Title: Prolyl endopeptidase (Tc00.1047053506247.230) in Trypanosoma cruzi

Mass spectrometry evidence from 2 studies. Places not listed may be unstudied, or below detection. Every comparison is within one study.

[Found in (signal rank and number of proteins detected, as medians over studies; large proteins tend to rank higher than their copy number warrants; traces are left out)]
  amastigotes [#500 of 4700 (1 study)]
  epimastigotes [#660 of 7500 (1 study)]
  trypomastigotes [#750 of 3400 (1 study)]
  cultured cells [#600 of 1900 (1 study)]
  cultured cells [#620 of 1900 (1 study)]